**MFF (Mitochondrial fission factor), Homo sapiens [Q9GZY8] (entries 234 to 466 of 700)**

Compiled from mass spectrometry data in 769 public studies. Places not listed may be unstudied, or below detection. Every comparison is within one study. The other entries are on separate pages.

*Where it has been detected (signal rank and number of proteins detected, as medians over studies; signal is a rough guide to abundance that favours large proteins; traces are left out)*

• Caki-2 cells  #2000 of 3300 (1 study)
• GSC456 glioblastoma stem cells  #3000 of 7000 (1 study)
• HEK293 cells  #3000 of 7100 (27 studies, middle half 2300 to 4000)
• MDA-MB-468 cells  #3400 of 8800 (2 studies, 2900 to 3800)
• HSB-2 cells  #2100 of 3300 (1 study)
• myocardium  #1900 of 2800 (1 study)
• PEER cells  #2100 of 3400 (1 study)
• HFF-1 cells  #3100 of 7200 (2 studies, 2800 to 3400)
• WPMY-1 cells  #2000 of 3100 (1 study)
• ABC-1 cells  #2100 of 3300 (1 study)
• WaGa cells (Homo sapiens with Merkel cell polyomavirus)  #2300 of 4200 (1 study)
• ARPE-19 cells  #2900 of 6600 (2 studies)
• parietal cortex  #2200 of 3700 (1 study)
• VCaP cells  #3100 of 7100 (1 study)
• iPSC-derived neurons  #3200 of 7500 (4 studies, 1800 to 5600)
• iPSC-derived neural cells  #3300 of 8300 (1 study)
• skeletal muscle  #2500 of 4600 (2 studies, 1800 to 3200)
• cultured cancer cells  #3300 of 8300 (1 study)
• foreskin fibroblasts  #3100 of 7200 (1 study)
• OMM2.3 cells  #2100 of 3300 (1 study)
• pancreatic duct-like organoids  #2400 of 4200 (1 study)
• AMO-1 cells  #2700 of 5300 (1 study)
• PC-3 cells  #3000 of 6600 (8 studies, middle half 2500 to 3300)
• CD34+ bone marrow cells  #2300 of 4100 (1 study)
• bone marrow plasma cells  #2600 of 4900 (2 studies, 1800 to 3400)
• temporal lobe  #2300 of 3800 (1 study)
• EGI-1 cells  #2800 of 5800 (1 study)
• trophectoderm stem cells  #2000 of 3000 (1 study)
• diffuse intrinsic pontine glioma cells  #2100 of 3300 (1 study)
• rectal cancer  #2300 of 4000 (1 study)
• bone marrow stromal stem cells  #2200 of 3700 (1 study)
• SK-N-SH cells  #2100 of 3300 (1 study)
• bronchoalveolar lavage fluid  #2500 of 4600 (1 study)
• KCNR cells  #3500 of 8700 (1 study)
• cardiac microtissue  #2100 of 3300 (1 study)
• UPMD2 cells  #2100 of 3200 (1 study)
• BJ-5ta cells  #3000 of 6400 (1 study)
• NT2-D1 cells  #2600 of 4800 (1 study)
• iPSC-derived retinal pigment epithelium  #3200 of 7600 (1 study)
• NCI-H838 cells  #2100 of 3100 (1 study)
• pancreas  #3000 of 6300 (2 studies, 2700 to 3300)
• muscle-tendon tissue  #2100 of 3000 (1 study)
• colorectal cancer organoids  #3000 of 6300 (2 studies, 2400 to 3600)
• DLD-1 cells  #3300 of 7800 (4 studies, 3000 to 5800)
• PeTa cells  #2300 of 3700 (1 study)
• D283 Med cells  #3700 of 9600 (1 study)
• MIA PaCa-2 cells  #3000 of 6100 (8 studies, middle half 2500 to 3100)
• exocrine pancreas  #3100 of 6700 (1 study)
• HMC3 cells  #3400 of 8100 (2 studies, 2500 to 4300)
• BT40 cells  #2600 of 4600 (1 study)
• intracellular in epithelial cells (Pseudomonas aeruginosa with Homo sapiens)  #2500 of 4200 (1 study)
• iPSC-derived endothelial cells  #3100 of 6700 (1 study)
• cultured adipocytes  #2900 of 6000 (1 study)
• A673 cells  #2900 of 5900 (2 studies, 2500 to 3300)
• glioblastoma cells  #3100 of 6800 (4 studies, 670 to 3600)
• Jurkat cells  #3100 of 6500 (7 studies, 2100 to 4200)
• OE19 cells  #2200 of 3200 (1 study)
• bladder cancer cell lines  #2700 of 4900 (1 study)
• A549 cells (Homo sapiens with Severe acute respiratory syndrome coronavirus 2)  #2600 of 4500 (3 studies, 1300 to 2800)
• IMR-90 cells  #3300 of 7500 (1 study)
• liver spheroids  #2900 of 5900 (1 study)
• LPS141 cells  #3500 of 8200 (1 study)
• HFFF2 cells  #3100 of 6700 (1 study)
• urothelial tumor cells  #2300 of 3700 (1 study)
• HGEK-16 gingival keratinocytes (Homo sapiens with Aggregatibacter aphrophilus)  #2200 of 3300 (1 study)
• CCRF-CEM cells  #2300 of 3600 (1 study)
• A431 cells  #3400 of 8000 (2 studies, 3400 to 3500)
• SW1463 cells  #3600 of 8600 (1 study)
• HCT116 cells  #3100 of 6500 (18 studies, middle half 2400 to 3900)
• SKM-1 cells  #3000 of 6000 (1 study)
• ALL-SIL cells  #2200 of 3300 (1 study)
• dermal lymphatic endothelial cells  #2600 of 4600 (1 study)
• mammary xenograft tumor (Homo sapiens with Mus musculus)  #3500 of 8100 (1 study)
• MFM223 and MDA-MB-231 cells  #3200 of 6900 (1 study)
• PSN1 cells  #3600 of 8900 (1 study)
• NCI-H1568 cells  #3300 of 7200 (1 study)
• A549 cells (Homo sapiens with Simian adenovirus Y25 with Severe acute respiratory syndrome coronavirus 2)  #3100 of 6400 (1 study)
• liver endothelial cells  #3600 of 8400 (1 study)
• MOLM-13 cells  #3400 of 7600 (2 studies, 2700 to 4100)
• cancer cell lines  #3200 of 6900 (2 studies, 3100 to 3400)
• A1847 cells  #2600 of 4400 (1 study)
• cardiac endothelial cells  #3600 of 8400 (1 study)
• A2780 cells  #3400 of 7600 (2 studies, 3100 to 3700)
• SW620 cells  #3300 of 7300 (2 studies, 2800 to 3900)
• ovarian tumor  #3300 of 7300 (3 studies, 3100 to 4100)
• MUTZ-3 cells  #2500 of 4200 (1 study)
• MRC-5 cells  #3000 of 5900 (1 study)
• urothelial cells (Homo sapiens with BK polyomavirus)  #3400 of 7500 (1 study)
• MCF7 cells  #3400 of 7500 (12 studies, middle half 2700 to 3600)
• RERF-LC-KJ cells  #2200 of 3300 (1 study)
• prostate cancer organoids  #3300 of 7100 (1 study)
• induced pluripotent stem cells  #3500 of 7700 (12 studies, middle half 2500 to 4100)
• aortic endothelial cells  #3600 of 8600 (1 study)
• Mast97 cells  #3700 of 8700 (1 study)
• blood outgrowth endothelial cells  #3600 of 8300 (1 study)
• double-positive cells  #3000 of 5800 (1 study)
• TIG-3 cells  #3200 of 6700 (1 study)
• lymphoblastoid cells  #2400 of 3600 (2 studies, 1800 to 3000)
• T-ALL cells  #3400 of 7500 (1 study)
• SW480 cells  #3500 of 7900 (5 studies, 3200 to 5400)
• OE33 cells  #2700 of 4600 (2 studies, 2500 to 2800)
• SH-SY5Y cells  #3400 of 7500 (9 studies, middle half 3000 to 4200)
• 22Rv1 cells  #2800 of 5100 (8 studies, middle half 2100 to 3500)
• urothelial cells  #3400 of 7500 (1 study)
• HSC-6 cells  #2300 of 3200 (1 study)
• breast tumor  #2700 of 4700 (4 studies, 2000 to 3800)
• HBEC3-KT cells  #2700 of 4600 (1 study)
• kidney endothelial cells  #3700 of 8500 (1 study)
• RPTEC/TERT1 cells  #2500 of 4000 (1 study)
• KG-1a cells  #3100 of 6000 (1 study)
• HL-60 cells  #3000 of 5500 (2 studies, 2700 to 3300)
• LS180 cells  #4200 of 11000 (1 study)
• occipital cortex  #2500 of 3800 (1 study)
• paraganglioma  #2300 of 3500 (1 study)
• MAST109 cells  #3700 of 8700 (1 study)
• HEK293T cells  #3300 of 6700 (24 studies, middle half 2400 to 3800)
• femoral artery  #2400 of 3600 (1 study)
• patient-derived glioblastoma cells  #2600 of 4100 (1 study)
• SK-N-BE(2) cells (Homo sapiens with Human alphaherpesvirus 3)  #3000 of 5600 (1 study)
• A375 cells  #3100 of 6000 (10 studies, middle half 2400 to 3400)
• heart  #2700 of 4400 (2 studies, 2300 to 3000)
• AML blasts  #3100 of 5800 (2 studies, 2400 to 3700)
• MDA-MB-231 cells  #3100 of 6000 (12 studies, middle half 2500 to 4100)
• RKO cells  #3400 of 7100 (4 studies, 2200 to 3800)
• endothelial colony forming cells  #3700 of 8300 (1 study)
• frontal cortex  #2900 of 5100 (2 studies, 1300 to 4500)
• bone marrow mesenchymal stem cells  #3000 of 5500 (2 studies, 2800 to 3200)
• Huh7 xenograft tumor (Homo sapiens with Mus musculus)  #2700 of 4400 (1 study)
• urothelial tumoroids  #2500 of 3800 (1 study)
• hepatocytes  #2800 of 4800 (4 studies, 2100 to 3300)
• dermal fibroblasts  #3100 of 5800 (6 studies, 1700 to 4400)
• T-REx-293 cells  #3400 of 7100 (2 studies, 3000 to 3900)
• QBI-293 cells  #3400 of 7000 (1 study)
• HepAD38 cells  #2700 of 4400 (1 study)
• lung adenocarcinoma cells  #3500 of 7100 (2 studies, 3200 to 3700)
• primary hepatocytes  #3000 of 5400 (2 studies, 2900 to 3100)
• medulloblastoma  #3600 of 7700 (2 studies, 2800 to 4400)
• skin fibroblasts  #2400 of 3500 (5 studies, 1300 to 4200)
• kidney tubular epithelial cells  #4000 of 9200 (1 study)
• SEM cells  #3700 of 8100 (1 study)
• H441 cells  #3700 of 7700 (2 studies, 3500 to 3800)
• esophagus  #3200 of 5800 (3 studies, 2300 to 3400)
• brain endothelial cells  #3800 of 8500 (1 study)
• EA.hy926 cells  #3700 of 7900 (2 studies, 3300 to 4100)
• brain microvascular endothelial cells  #3100 of 5300 (3 studies, 2100 to 3400)
• colorectal adenoma  #3300 of 6300 (2 studies, 3200 to 3400)
• lung endothelial cells  #3900 of 8500 (1 study)
• NCI-H292 cells  #3200 of 6000 (1 study)
• osteoblasts  #3500 of 7100 (1 study)
• HFFF2 cells (Homo sapiens with Human betaherpesvirus 5)  #3500 of 6800 (1 study)
• Panc-1 cells  #3500 of 6800 (4 studies, 2600 to 4600)
• ERα-CALUX cells  #2900 of 4700 (1 study)
• LS1034 cells  #3700 of 7900 (1 study)
• A375R cells  #3200 of 5600 (1 study)
• GAMG cells  #3500 of 7000 (2 studies, 2800 to 4300)
• low-grade serous ovarian carcinoma cell lines  #3100 of 5500 (1 study)
• SD-1 cells  #3200 of 5700 (1 study)
• OVCAR-8 cells  #3400 of 6300 (2 studies, 2900 to 3900)
• differentiated neural progenitor cells  #3300 of 5900 (1 study)
• MRC-5 cells (Homo sapiens with Simian adenovirus Y25 with Severe acute respiratory syndrome coronavirus 2)  #3300 of 5900 (1 study)
• retinal pigment epithelium  #3600 of 7100 (1 study)
• BT-549 cells  #3600 of 7200 (2 studies, 3600 to 3700)
• Flp-In 293 cells  #3700 of 7700 (1 study)
• naive pluripotent stem cells  #2800 of 4300 (1 study)
• pancreatic tumor  #3900 of 8200 (2 studies)
• liver  #3100 of 5300 (9 studies, middle half 2500 to 3800)
• pancreatic neuroendocrine neoplasm  #3600 of 7000 (1 study)
• OCI-AML5 cells  #3300 of 5900 (1 study)
• KGN cells  #2800 of 4200 (2 studies, 2300 to 3300)
• C-28/I2 cells  #2700 of 3800 (1 study)
• oral squamous cell carcinoma  #2900 of 4600 (1 study)
• neural progenitor cells  #3300 of 5700 (3 studies, 770 to 3500)
• liver metastasis  #3600 of 7000 (1 study)
• lung  #3000 of 4700 (3 studies, 1500 to 4200)
• LS174T cells  #3400 of 6000 (1 study)
• RC-K8 cells  #3900 of 7800 (1 study)
• U1 cells (Homo sapiens with Human immunodeficiency virus 1)  #3500 of 6400 (1 study)
• HFFF-TERT fibroblasts (Homo sapiens with Human betaherpesvirus 5)  #3900 of 7800 (1 study)
• CD4+ CAR-T cells  #3100 of 5100 (1 study)
• kidney tubules  #3100 of 5000 (1 study)
• AC16 cells (Homo sapiens with Severe acute respiratory syndrome coronavirus 2)  #2900 of 4400 (1 study)
• fibroblasts (Homo sapiens with Human betaherpesvirus 5)  #3700 of 6900 (1 study)
• Huh7 cells (Homo sapiens with MERS coronavirus)  #3700 of 6900 (1 study)
• MOLT-4 cells  #3200 of 5000 (1 study)
• pancreatic stellate cells  #2900 of 4200 (1 study)
• PNT1A cells  #3200 of 5300 (1 study)
• KG-1 cells  #3500 of 6000 (1 study)
• sperm  #3200 of 5000 (3 studies, 2600 to 3400)
• colon goblet cells  #3700 of 6800 (1 study)
• fibroblasts (Homo sapiens with human cytomegalovirus)  #3600 of 6600 (1 study)
• iPSC-derived cardiac cells  #3700 of 6800 (1 study)
• NB4 cells  #3500 of 6000 (1 study)
• PLB-985 cells  #3400 of 5900 (1 study)
• OV81.2 cells  #3800 of 7200 (1 study)
• HT-29 cells  #3900 of 7500 (5 studies, 2000 to 4500)
• CaOV3 cells  #3200 of 5000 (1 study)
• stem cell-derived islets  #3100 of 4700 (1 study)
• MM.1S cells  #3500 of 5900 (7 studies, 1500 to 3800)
• placenta barrier model  #3800 of 7000 (1 study)
• SNU-C5 cells (Homo sapiens with Escherichia coli)  #4300 of 9100 (1 study)
• EOL-1 cells  #3500 of 5900 (1 study)
• neutrophils  #3200 of 5000 (1 study)
• SNU-423 cells  #3700 of 6600 (1 study)
• pancreatic cancer cells  #3800 of 7000 (2 studies, 3100 to 4600)
• LP-1 cells  #4100 of 8100 (1 study)
• dermal microvascular endothelial cells  #3700 of 6700 (2 studies, 3500 to 4000)
• K562 cells  #3800 of 6800 (10 studies, middle half 3100 to 4600)
• 1BR3-hTERT cells  #3900 of 7400 (1 study)
• OCI-Ly1 cells  #4100 of 7900 (1 study)
• cardiac organoids  #3300 of 5200 (2 studies, 2300 to 4400)
• SNU-C5 cells  #4100 of 8000 (1 study)
• RS4;11 cells  #3500 of 5800 (1 study)
• CD4+CCR6+ T cells  #3300 of 5000 (1 study)
• OPM-2 cells  #4200 of 8100 (1 study)
• ML-2 cells  #3500 of 5800 (1 study)
• prostate cancer cells  #4300 of 8400 (2 studies, 4200 to 4300)
• fibroblasts  #4000 of 7300 (3 studies, 2100 to 5100)
• exocrine pancreas parenchyma  #3600 of 5900 (1 study)
• MEG-01 cells  #4000 of 7300 (2 studies, 3600 to 4400)
• HFF-1 cells (Homo sapiens with Human betaherpesvirus 5)  #3400 of 5100 (1 study)
• SIG-M5 cells  #3600 of 5800 (1 study)
• SK-MEL-2 cells  #3800 of 6600 (1 study)
• stem cell-derived cerebral organoids  #3500 of 5600 (1 study)
• pancreatic stroma  #3500 of 5300 (1 study)
• osteosarcoma cells  #4000 of 7100 (1 study)
• melanoma  #4100 of 7300 (1 study)
• BT-20 cells  #4300 of 8100 (1 study)
• SCaBER cells  #3500 of 5400 (1 study)
• CD34+ hematopoietic stem/progenitor cells  #4000 of 7000 (1 study)
• Huh7 cells (Homo sapiens with SARS coronavirus)  #3900 of 6500 (1 study)
• JeKo-1 cells  #3600 of 5500 (1 study)
• HCCLM3 cells  #3700 of 5800 (1 study)
• OCI-AML2 cells  #3800 of 6100 (1 study)